# Vitis vinifera SKP1-like protein (VIT_03s0038g02500) [A5C7K8]

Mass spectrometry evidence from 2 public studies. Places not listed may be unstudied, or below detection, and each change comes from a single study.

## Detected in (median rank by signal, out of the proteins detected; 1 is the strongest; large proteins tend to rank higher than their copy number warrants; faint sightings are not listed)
* leaf petiole [no. 1000 of 3900 (1 study)]
* leaf petiole (Vitis vinifera with Grapevine red blotch virus) [no. 1100 of 4000 (1 study)]

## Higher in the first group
* veraison vs pre-veraison — berry mesocarp of Niagara Rosada grapevine — 2.3x (n=3)
* post-veraison vs pre-veraison — berry mesocarp of Niagara Rosada grapevine — 4.5x (n=3)
* post-veraison vs veraison — berry mesocarp of Niagara Rosada grapevine — 2x (n=3)